== Cldn4 – Claudin-4, Mus musculus ==

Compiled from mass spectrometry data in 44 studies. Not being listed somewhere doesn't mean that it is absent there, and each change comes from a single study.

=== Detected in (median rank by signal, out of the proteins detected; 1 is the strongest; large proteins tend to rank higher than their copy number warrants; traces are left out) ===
  paw skin | #2100 of 6900 (2 studies, 1800 to 2400)
  small cell lung cancer cells | #2200 of 5700 (1 study)
  oocytes | #1800 of 3600 (2 studies, 1800 to 1900)
  pancreatic cancer organoids | #2300 of 5100 (1 study)
  blastocyst | #2300 of 5100 (2 studies, 1000 to 3600)
  LM3 cells | #2500 of 5800 (1 study)
  full-grown oocytes | #2200 of 3800 (2 studies)
  pancreatic islets | #3600 of 8500 (2 studies, 3000 to 4300)
  kidney | #3500 of 7400 (2 studies, 2900 to 4100)
  embryonic stem cells | #3200 of 5500 (6 studies, 1300 to 3200)
  colon epithelial cells | #3500 of 6200 (2 studies, 2100 to 4900)
  Paneth cells (Mus musculus with Salmonella enterica) | #3100 of 4600 (1 study)
  small intestine | #3800 of 6900 (1 study)
  intestinal organoids | #3300 of 5300 (2 studies, 2900 to 3800)
  gastruloids | #3300 of 5000 (1 study)
  Hepa 1-6 cells | #4300 of 7800 (1 study)
  intestinal epithelial cells | #4400 of 7300 (1 study)
  mini-oocytes | #4100 of 6000 (1 study)

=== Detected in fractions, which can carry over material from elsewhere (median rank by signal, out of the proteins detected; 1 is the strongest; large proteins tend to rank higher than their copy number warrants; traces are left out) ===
  4T1 cells, small extracellular vesicles | #120 of 3300 (2 studies, 120 to 130)
  TKE2 cells, extracellular vesicles | #100 of 1200 (1 study)

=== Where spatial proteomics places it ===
  plasma membrane | E14TG2a cells

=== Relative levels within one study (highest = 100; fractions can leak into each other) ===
  paw skin 100
  fractions of 4T1 cells: small extracellular vesicles 100, motile vesicles 60, large extracellular vesicles 43, 2800 g pellet 39, down to blebbisomes 16

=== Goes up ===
  blastocysts from C57BL/6J female x PWK/PhJ male mice, cultured in vitro from 8-cell embryos vs full-grown oocytes of C57BL/6J female mice | blastocyst vs full-grown oocyte | 7.7x (n=2)
  EpCAM+ colonic epithelial cells sorted from distal colon of C57BL/6 mice | C. rodentium-attached vs non-attached cells, wild-type infection at 6 dpi | 2.7x (n=3)
  EpCAM+ colonic epithelial cells sorted from distal colon of C57BL/6 mice | C. rodentium-attached vs non-attached cells, CRM12 infection at 6 dpi | 2.9x (n=3)
  cultured early preimplantation embryos of mice | cycloheximide (12 h) vs untreated (12 h) | 2.5x (n=2)
  mouse Hepa1-6 hepatoma cells | 6-AN/Cys@ZIF-8 (24 h) vs untreated | 2.1x (n=4)
  primary hepatocytes isolated from mouse liver, cultured | Lrrc58 siRNA A vs scramble siRNA | 1.5x (n=5)
  primary hepatocytes isolated from mouse liver, cultured | Lrrc58 siRNA B vs scramble siRNA | 1.7x (n=5)
  kidney of male mice | ischemia-reperfusion injury vs sham, both on control diet | 2.6x (n=3)
  kidney of male mice | ischemia-reperfusion injury vs sham, both on methionine-deprived diet | 2x (n=3)
  kidney of mice with hepatocyte-specific Uox deletion and control mice | liver-specific Uox knockout vs control | 1.6x (n=6)
  oocytes isolated from mouse ovaries | postnatal day 5 vs day 2 | 9.7x (n=6)
  oocytes isolated from mouse ovaries | postnatal day 10 vs day 5 | 1.7x (n=6)
  oocytes isolated from mouse ovaries | postnatal day 15 vs day 10 | 1.8x (n=6)
  pancreas of mice | cerulein-induced acute pancreatitis vs sham | quantified only in AP (n=6)

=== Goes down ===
  EpCAM+ colonic epithelial cells sorted from distal colon of C57BL/6 mice | wild-type C. rodentium-attached cells (6 dpi) vs uninfected | 1.3x (n=3)
  EpCAM+ colonic epithelial cells sorted from distal colon of C57BL/6 mice | CRM12 C. rodentium-attached cells (6 dpi) vs uninfected | 1.3x (n=3)
  mouse E14Tg2a embryonic stem cells | serum/LIF steady state vs 2iL ground state | quantified only in 2iL ground state (n=3)
  mouse embryonic stem cell-derived gastruloids | 48 h vs 0 h | 3.7x (n=3)
  mouse embryonic stem cell-derived gastruloids | 72 h vs 0 h | 6.3x (n=3)
  mouse embryonic stem cell-derived gastruloids | 96 h vs 0 h | quantified only in 0 h (n=3)
  mouse embryonic stem cell-derived gastruloids | 120 h vs 0 h | quantified only in 0 h (n=3)
  ileum of mice | treated vs untreated | 3x (n=8)
  mini-gut organoids grown from mouse Lgr5+ intestinal stem cells in Matrigel | differentiated enterocyte-like state (Wnt inhibition with IWP-2) vs crypt-like state (Wnt stimulation with CHIR99021) | 5.1x (n=3)
  mini-gut organoids grown in Matrigel from mouse Lgr5+ intestinal stem cells | differentiated (Wnt inhibition, IWP-2) vs crypt-like (Wnt stimulation, CHIR99021) | 5.1x (n=3)
  cultured mouse keratinocytes co-cultured with dermal fibroblasts | Foxn1 overexpression vs GFP control, both in normoxia | 1.9x
  cultured mouse keratinocytes co-cultured with dermal fibroblasts | Foxn1 overexpression vs GFP control, both in hypoxia | 1.7x
  kidney of C57BL/6J mice | 4 weeks vs 1 week of age | 1.5x (n=10)
  oocyte-like cells (mini-oocytes) induced in culture from mouse embryonic stem cells vs fully grown oocytes collected from ovaries of mice | 4F mini-oocytes (day 21) vs in vivo fully grown oocytes | 2.9x (n=3)

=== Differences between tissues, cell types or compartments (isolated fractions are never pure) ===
  Mus musculus 4T1 cells | big EVs vs small EVs | 4.7x lower (n=3)
  extracellular vesicles from mouse 4T1 breast cancer cells | MoVes vs small EVs | 1.5x lower (n=3)

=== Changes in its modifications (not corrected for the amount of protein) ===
  S195 phosphorylation (O35054): isolated pancreatic islets of mice | norepinephrine (30 min) vs untreated | 1.4x lower (n=3)
  Y209 phosphotyrosine (O35054): mouse NMuMG mammary epithelial cells stably expressing the indicated construct | Fgfr2 lacking exon 18 vs full-length Fgfr2 | 3.4x higher (n=3)